## Mus musculus Fam170b, Protein FAM170B

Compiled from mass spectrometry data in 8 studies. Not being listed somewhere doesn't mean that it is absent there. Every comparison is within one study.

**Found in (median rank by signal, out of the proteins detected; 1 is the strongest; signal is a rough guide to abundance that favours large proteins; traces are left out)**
* testis [#1900 of 5900 (3 studies, 1800 to 2700)]
* round spermatids [#2200 of 6100 (2 studies, 1800 to 2500)]
* sperm [#3000 of 4700 (2 studies, 2600 to 3400)]

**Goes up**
* zygotene vs leptotene spermatocytes [sorted male germ cells from mouse testis]: quantified only in Zygotene (n=3)

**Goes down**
* Mov10l1 conditional knockout vs littermate control [testes of adult mice]: 15-fold (n=5)
* NHWD870 (4 mg/kg, 3 weeks) vs untreated [testis of six-week-old male C57 mice]: 1.7-fold (n=3)